== Ovis aries JEQ12_008339 (26S proteasome non-ATPase regulatory subunit 6) ==

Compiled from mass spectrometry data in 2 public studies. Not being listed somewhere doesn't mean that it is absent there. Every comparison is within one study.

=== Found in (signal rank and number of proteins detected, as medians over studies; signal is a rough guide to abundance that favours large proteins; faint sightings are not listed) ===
liver: no. 920 of 4800 (1 study)

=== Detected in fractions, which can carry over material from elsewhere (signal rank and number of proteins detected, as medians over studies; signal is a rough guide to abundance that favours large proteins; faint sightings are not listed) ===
amniotic epithelial cells, culture medium: no. 240 of 2400 (1 study)
amniotic epithelial cells, microvesicle-depleted culture medium: no. 370 of 2100 (1 study)